Protein content of human HCT-116 colorectal cancer stem cells [1-251 of 3773]

HCT-116 is a widely used human colorectal carcinoma cell line. Here its cancer stem cell population was grown without treatment and lysed whole for label-free proteomics. These cells were the untreated reference in a study of how conditioned medium from hematopoietic stem cells affects colorectal cancer stem cells, with a focus on HSP90 and the 26S proteasome.

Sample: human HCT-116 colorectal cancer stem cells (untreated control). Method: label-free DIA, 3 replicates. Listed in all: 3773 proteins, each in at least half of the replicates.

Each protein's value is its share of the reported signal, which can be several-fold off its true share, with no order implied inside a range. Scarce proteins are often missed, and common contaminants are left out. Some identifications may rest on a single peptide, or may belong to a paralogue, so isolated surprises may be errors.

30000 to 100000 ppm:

| gene name | name |
| --- | --- |
| GAPDH | Glyceraldehyde-3-phosphate dehydrogenase |
| H2AC11/H2AC20/H2AC18/… | Histone H2A type 1 |
| H2BC12/H2BC12L/H2BC4 | Histone H2B type 1-K |

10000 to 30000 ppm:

| symbol | description |
| --- | --- |
| ACTG1 | Actin, cytoplasmic 2 |
| H3-7 | Histone H3-7 |
| H4C1 | Histone H4 |
| HSP90AB1 | Heat shock protein HSP 90-beta |
| LDHB | L-lactate dehydrogenase B chain |

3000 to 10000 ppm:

| gene name | description |
| --- | --- |
| ALDOA | Fructose-bisphosphate aldolase A |
| ANXA2 | Annexin A2 |
| CFL1 | Cofilin-1 |
| EEF2 | Elongation factor 2 |
| ENO1 | Alpha-enolase |
| H1-2 | Histone H1.2 |
| H3C1/H3-3A/H3-4/… | Histone H3.1 |
| HNRNPA2B1 | Heterogeneous nuclear ribonucleoproteins A2/B1 |
| HNRNPC | Heterogeneous nuclear ribonucleoproteins C1/C2 |
| HSP90AA1 | Heat shock protein HSP 90-alpha |
| HSP90B1 | Endoplasmin |
| HSPA5 | Endoplasmic reticulum chaperone BiP |
| HSPA8 | Heat shock cognate 71 kDa protein |
| HSPD1 | 60 kDa heat shock protein, mitochondrial |
| HSPE1 | 10 kDa heat shock protein, mitochondrial |
| KRT18 | Keratin, type I cytoskeletal 18 |
| KRT19 | Keratin, type I cytoskeletal 19 |
| KRT8 | Keratin, type II cytoskeletal 8 |
| LDHA | L-lactate dehydrogenase A chain |
| NME1 | Nucleoside diphosphate kinase A |
| PFN1 | Profilin-1 |
| PKM | Pyruvate kinase PKM |
| PRDX1 | Peroxiredoxin-1 |
| PTMA | Prothymosin alpha |
| RAN | GTP-binding nuclear protein Ran |
| RPL14 | Large ribosomal subunit protein eL14 |
| RPL27A | Large ribosomal subunit protein uL15 |
| RPS18 | Small ribosomal subunit protein uS13 |
| S100A6 | Protein S100-A6 |
| TPI1 | Triosephosphate isomerase |
| TUBA1C | Tubulin alpha-1C chain |
| TUBB | Tubulin beta chain |
| TUBB4B | Tubulin beta-4B chain |
| YWHAZ | 14-3-3 protein zeta/delta |

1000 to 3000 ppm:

| symbol | name |
| --- | --- |
| ACTB | Actin, cytoplasmic 1 |
| ALDOC | Fructose-bisphosphate aldolase C |
| ANXA1 | Annexin A1 |
| ANXA5 | Annexin A5 |
| ATP5F1A | ATP synthase F(1) complex subunit alpha, mitochondrial |
| ATP5F1B | ATP synthase F(1) complex subunit beta, mitochondrial |
| ATP5MG | ATP synthase F(0) complex subunit g, mitochondrial |
| CAP1 | Adenylyl cyclase-associated protein 1 |
| CCT3 | T-complex protein 1 subunit gamma |
| CCT4 | T-complex protein 1 subunit delta |
| CCT8 | T-complex protein 1 subunit theta |
| CPOX | Oxygen-dependent coproporphyrinogen-III oxidase, mitochondrial |
| EEF1A1/EEF1A1P5 | Elongation factor 1-alpha 1 |
| EEF1B2 | Elongation factor 1-beta |
| EEF1G | Elongation factor 1-gamma |
| EIF4A1 | Eukaryotic initiation factor 4A-I |
| EZR | Ezrin |
| FABP5 | Fatty acid-binding protein 5 |
| FKBP4 | Peptidyl-prolyl cis-trans isomerase FKBP4 |
| GPI | Glucose-6-phosphate isomerase |
| GSTP1 | Glutathione S-transferase P |
| H1-4 | Histone H1.4 |
| H2AZ1/H2AZ2 | Histone H2A.Z |
| HNRNPA1 | Heterogeneous nuclear ribonucleoprotein A1 |
| HNRNPD | Heterogeneous nuclear ribonucleoprotein D0 |
| HNRNPK | Heterogeneous nuclear ribonucleoprotein K |
| HNRNPM | Heterogeneous nuclear ribonucleoprotein M |
| HSPA1A/HSPA1B | Heat shock 70 kDa protein 1A |
| HSPA9 | Stress-70 protein, mitochondrial |
| HSPB1 | Heat shock protein beta-1 |
| LGALS1 | Galectin-1 |
| LMNA | Prelamin-A/C |
| MDH1 | Malate dehydrogenase, cytoplasmic |
| MDH2 | Malate dehydrogenase, mitochondrial |
| MIF | Macrophage migration inhibitory factor |
| NCL | Nucleolin |
| NPM1 | Nucleophosmin |
| P4HB | Protein disulfide-isomerase |
| PARK7 | Parkinson disease protein 7 |
| PCBP1 | Poly(rC)-binding protein 1 |
| PDIA3 | Protein disulfide-isomerase A3 |
| PDIA6 | Protein disulfide-isomerase A6 |
| PGD | 6-phosphogluconate dehydrogenase, decarboxylating |
| PGK1 | Phosphoglycerate kinase 1 |
| PHB1 | Prohibitin 1 |
| PPIA | Peptidyl-prolyl cis-trans isomerase A |
| PPIB | Peptidyl-prolyl cis-trans isomerase B |
| PRDX2 | Peroxiredoxin-2 |
| PRDX6 | Peroxiredoxin-6 |
| PSMA6 | Proteasome subunit alpha type-6 |
| RPL10 | Large ribosomal subunit protein uL16 |
| RPL10A | Large ribosomal subunit protein uL1 |
| RPL11 | Large ribosomal subunit protein uL5 |
| RPL12 | Large ribosomal subunit protein uL11 |
| RPL13 | Large ribosomal subunit protein eL13 |
| RPL15 | Large ribosomal subunit protein eL15 |
| RPL17 | Large ribosomal subunit protein uL22 |
| RPL18A | Large ribosomal subunit protein eL20 |
| RPL23 | Large ribosomal subunit protein uL14 |
| RPL26 | Large ribosomal subunit protein uL24 |
| RPL27 | Large ribosomal subunit protein eL27 |
| RPL29 | Large ribosomal subunit protein eL29 |
| RPL31 | Large ribosomal subunit protein eL31 |
| RPL35 | Large ribosomal subunit protein uL29 |
| RPL36 | Large ribosomal subunit protein eL36 |
| RPL36AL | Ribosomal protein eL42-like |
| RPL4 | Large ribosomal subunit protein uL4 |
| RPL6 | Large ribosomal subunit protein eL6 |
| RPL7 | Large ribosomal subunit protein uL30 |
| RPL7A | Large ribosomal subunit protein eL8 |
| RPS13 | Small ribosomal subunit protein uS15 |
| RPS14 | Small ribosomal subunit protein uS11 |
| RPS19 | Small ribosomal subunit protein eS19 |
| RPS2 | Small ribosomal subunit protein uS5 |
| RPS20 | Small ribosomal subunit protein uS10 |
| RPS25 | Small ribosomal subunit protein eS25 |
| RPS26 | Small ribosomal subunit protein eS26 |
| RPS27 | Small ribosomal subunit protein eS27 |
| RPS27A | Ubiquitin-ribosomal protein eS31 fusion protein |
| RPS3 | Small ribosomal subunit protein uS3 |
| RPS3A | Small ribosomal subunit protein eS1 |
| RPS4X | Small ribosomal subunit protein eS4, X isoform |
| RPS5 | Small ribosomal subunit protein uS7 |
| RPS6 | Small ribosomal subunit protein eS6 |
| RPS9 | Small ribosomal subunit protein uS4 |
| RPSA | Small ribosomal subunit protein uS2 |
| SHMT2 | Serine hydroxymethyltransferase, mitochondrial |
| SLC25A3 | Solute carrier family 25 member 3 |
| SLC25A5 | ADP/ATP translocase 2 |
| SNRPD3 | Small nuclear ribonucleoprotein Sm D3 |
| STIP1 | Stress-induced-phosphoprotein 1 |
| TKT | Transketolase |
| TUBB3 | Tubulin beta-3 chain |
| TUFM | Elongation factor Tu, mitochondrial |
| TXN | Thioredoxin |
| UBE2N | Ubiquitin-conjugating enzyme E2 N |
| VDAC2 | Non-selective voltage-gated ion channel VDAC2 |
| YWHAE | 14-3-3 protein epsilon |
| YWHAG | 14-3-3 protein gamma |
| YWHAH | 14-3-3 protein eta |

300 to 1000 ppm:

| gene | description |
| --- | --- |
| ACTN4 | Alpha-actinin-4 |
| AHCY | Adenosylhomocysteinase |
| AHNAK | Neuroblast differentiation-associated protein AHNAK |
| AKAP12 | A-kinase anchor protein 12 |
| ARHGDIA | Rho GDP-dissociation inhibitor 1 |
| ATIC | Bifunctional purine biosynthesis protein ATIC |
| ATP1A1 | Sodium/potassium-transporting ATPase subunit alpha-1 |
| BAG5 | BAG family molecular chaperone regulator 5 |
| BSG | Basigin |
| CALR | Calreticulin |
| CANX | Calnexin |
| CCT2 | T-complex protein 1 subunit beta |
| CCT5 | T-complex protein 1 subunit epsilon |
| CCT6A | T-complex protein 1 subunit zeta |
| CCT7 | T-complex protein 1 subunit eta |
| CDC37 | Hsp90 co-chaperone Cdc37 |
| CLIC1 | Chloride intracellular channel protein 1 |
| CS | Citrate synthase, mitochondrial |
| DDX5 | Probable ATP-dependent RNA helicase DDX5 |
| DHX9 | ATP-dependent RNA helicase A |
| DSTN | Destrin |
| EEF1D | Elongation factor 1-delta |
| EIF4A3 | Eukaryotic initiation factor 4A-III |
| EIF6 | Eukaryotic translation initiation factor 6 |
| EWSR1 | RNA-binding protein EWS |
| FASN | Fatty acid synthase |
| FBL | rRNA 2'-O-methyltransferase fibrillarin |
| FERRY3 | Ferry endosomal RAB5 effector complex subunit 3 |
| FUS | RNA-binding protein FUS |
| GDF15 | Growth/differentiation factor 15 |
| GDI2 | Rab GDP dissociation inhibitor beta |
| GSTO1 | Glutathione S-transferase omega-1 |
| H1-0 | Histone H1.0 |
| H2BC20P/H2BC19P | Putative histone H2B type 2-C |
| HMGA1 | High mobility group protein HMG-I/HMG-Y |
| HNRNPF | Heterogeneous nuclear ribonucleoprotein F |
| HNRNPH1 | Heterogeneous nuclear ribonucleoprotein H |
| HNRNPU | Heterogeneous nuclear ribonucleoprotein U |
| ILF3 | Interleukin enhancer-binding factor 3 |
| KPNB1 | Importin subunit beta-1 |
| LMNB1 | Lamin-B1 |
| LRPPRC | Leucine-rich PPR motif-containing protein, mitochondrial |
| LRRC59 | Leucine-rich repeat-containing protein 59 |
| MT-CO2 | Cytochrome c oxidase subunit 2 |
| MT2A | Metallothionein-2 |
| MYL12B/MYL12A | Myosin regulatory light chain 12B |
| NUDC | Nuclear migration protein nudC |
| PA2G4 | Proliferation-associated protein 2G4 |
| PAICS | Bifunctional phosphoribosylaminoimidazole carboxylase/phosphoribosylaminoimidazole succinocarboxamide synthetase |
| PARP1 | Poly [ADP-ribose] polymerase 1 |
| PCBP2 | Poly(rC)-binding protein 2 |
| PCNA | Proliferating cell nuclear antigen |
| PDIA4 | Protein disulfide-isomerase A4 |
| PEBP1 | Phosphatidylethanolamine-binding protein 1 |
| PGAM1 | Phosphoglycerate mutase 1 |
| PHB2 | Prohibitin-2 |
| PLEC | Plectin |
| PRDX5 | Peroxiredoxin-5, mitochondrial |
| PSMB6 | Proteasome subunit beta type-6 |
| PTGES3 | Prostaglandin E synthase 3 |
| RAB1A | Ras-related protein Rab-1A |
| RACK1 | Small ribosomal subunit protein RACK1 |
| RHOA | Transforming protein RhoA |
| RPL13A | Large ribosomal subunit protein uL13 |
| RPL18 | Large ribosomal subunit protein eL18 |
| RPL22 | Large ribosomal subunit protein eL22 |
| RPL23A | Large ribosomal subunit protein uL23 |
| RPL24 | Large ribosomal subunit protein eL24 |
| RPL28 | Large ribosomal subunit protein eL28 |
| RPL3 | Large ribosomal subunit protein uL3 |
| RPL30 | Large ribosomal subunit protein eL30 |
| RPL35A | Large ribosomal subunit protein eL33 |
| RPL38 | Large ribosomal subunit protein eL38 |
| RPL8 | Large ribosomal subunit protein uL2 |
| RPLP0 | Large ribosomal subunit protein uL10 |
| RPN1 | Dolichyl-diphosphooligosaccharide--protein glycosyltransferase subunit 1 |
| RPS15A | Small ribosomal subunit protein uS8 |
| RPS21 | Small ribosomal subunit protein eS21 |
| RPS28 | Small ribosomal subunit protein eS28 |
| RPS7 | Small ribosomal subunit protein eS7 |
| RPS8 | Small ribosomal subunit protein eS8 |
| RTN4 | Reticulon-4 |
| RUVBL2 | RuvB-like 2 |
| S100A11 | Protein S100-A11 |
| S100A4 | Protein S100-A4 |
| SFPQ | Splicing factor, proline- and glutamine-rich |
| SNRNP70 | U1 small nuclear ribonucleoprotein 70 kDa |
| SNRPD2 | Small nuclear ribonucleoprotein Sm D2 |
| SRSF1 | Serine/arginine-rich splicing factor 1 |
| SRSF2 | Serine/arginine-rich splicing factor 2 |
| SRSF3 | Serine/arginine-rich splicing factor 3 |
| SRSF7 | Serine/arginine-rich splicing factor 7 |
| ST13 | Hsc70-interacting protein |
| SUB1 | Activated RNA polymerase II transcriptional coactivator p15 |
| SUMO2 | Small ubiquitin-related modifier 2 |
| TALDO1 | Transaldolase |
| TCP1 | T-complex protein 1 subunit alpha |
| TMSB10 | Thymosin beta-10 |
| TRAP1 | Heat shock protein 75 kDa, mitochondrial |
| UBA1 | Ubiquitin-like modifier-activating enzyme 1 |
| VAT1 | Synaptic vesicle membrane protein VAT-1 homolog |
| VCP | Transitional endoplasmic reticulum ATPase |
| VDAC1 | Non-selective voltage-gated ion channel VDAC1 |
| WDR1 | WD repeat-containing protein 1 |
| XRCC5 | X-ray repair cross-complementing protein 5 |
| XRCC6 | X-ray repair cross-complementing protein 6 |
| YBX1 | Y-box-binding protein 1 |
| YWHAQ | 14-3-3 protein theta |
| ZNF638 | Zinc finger protein 638 |

Histones dominate the top of the list, alongside glycolytic enzymes such as GAPDH, PKM, ALDOA, ENO1 and both lactate dehydrogenase chains. The chaperones HSP90AB1, HSP90AA1, HSPA8, HSPD1 and HSPE1 are also among the most abundant proteins. Keratins 8, 18 and 19 rank high, as expected for cells of colonic epithelial origin. Values are shares of total measured protein intensity, not absolute amounts, and all measurements come from repeat injections of a single preparation.